## CHLRE_17g746597v5 (Carboxypeptidase) in Chlamydomonas reinhardtii

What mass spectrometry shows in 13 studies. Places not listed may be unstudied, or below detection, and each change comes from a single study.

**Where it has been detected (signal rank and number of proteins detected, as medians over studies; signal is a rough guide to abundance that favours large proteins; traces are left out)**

* cultured cells [rank 1500 of 2700 (12 studies, middle half 1100 to 1600)]

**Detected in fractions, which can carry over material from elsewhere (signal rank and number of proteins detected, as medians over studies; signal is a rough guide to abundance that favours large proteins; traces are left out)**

* cultured cells, extracellular vesicles [rank 240 of 1400 (1 study)]

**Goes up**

* very low CO2 (24 h) vs high CO2, in wild type, in Chlamydomonas reinhardtii CC-4349 cells grown photoautotrophically: 1.7× (n=6)